# CREB3L3 Cyclic AMP-responsive element-binding protein 3-like protein 3, Homo sapiens

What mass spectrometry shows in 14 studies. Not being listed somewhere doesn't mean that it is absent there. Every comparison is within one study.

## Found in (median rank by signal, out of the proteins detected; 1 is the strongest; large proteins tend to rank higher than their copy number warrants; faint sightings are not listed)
• urine  rank 270 of 1900 (4 studies, 150 to 680)
• jejunal enterocytes  rank 2400 of 6200 (1 study)
• hepatocytes  rank 2600 of 5100 (1 study)
• liver  rank 3000 of 5200 (2 studies, 2300 to 3600)
• jejunal mucosa  rank 3300 of 6400 (1 study)
• AsPC-1 cells  rank 3700 of 6700 (1 study)
• SK-MEL-2 cells  rank 3700 of 6600 (1 study)
• Merkel cell carcinoma xenograft tumor (Homo sapiens with Mus musculus)  rank 6200 of 11000 (1 study)

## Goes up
• day 11 of differentiation vs day 0 iPSCs — human Ff-I01 iPSCs differentiated into hepatocyte-like cells in 2D culture — 6.5-fold (n=3)
• day 13 of differentiation vs day 0 iPSCs — human Ff-I01 iPSCs differentiated into hepatocyte-like cells in 2D culture — 35-fold (n=3)
• day 17 of differentiation vs day 0 iPSCs — human Ff-I01 iPSCs differentiated into hepatocyte-like cells in 2D culture — 17-fold (n=2)
• day 21 of differentiation vs day 0 iPSCs — human Ff-I01 iPSCs differentiated into hepatocyte-like cells in 2D culture — 15-fold (n=3)
• apical-out suspension culture vs Matrigel culture, both in differentiation medium for 6 days — human jejunal enteroids derived from adult stem cells — quantified only in Apical-out enteroids (n=4)

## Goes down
• acetaminophen plus interleukin-6 vs interleukin-6 alone — human HepG2 hepatoma cells — 1.8-fold (n=3)
• acetaminophen vs DMSO vehicle — human HepG2 hepatoma cells — 4.2-fold (n=3)
• diclofenac vs DMSO vehicle — human HepG2 hepatoma cells — 2.3-fold (n=3)
• interleukin-6 plus diclofenac vs interleukin-6 alone (6 h) — primary human hepatocytes in culture — quantified only in IL-6 (n=3)
• CKD stage 5 vs healthy controls — urine of adult people — 5.6-fold (n=6)

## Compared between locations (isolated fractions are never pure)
• hepatic stellate cells vs hepatocytes — Homo sapiens — quantified only in Hepatocytes (n=3)
• liver sinusoidal endothelial cells vs hepatocytes — Homo sapiens — quantified only in Hepatocytes (n=3)

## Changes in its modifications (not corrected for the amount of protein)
• S173 phosphorylation (Q68CJ9): 10% serum (10 min) vs untreated — human HepG2 cells — 1.6-fold higher (n=4)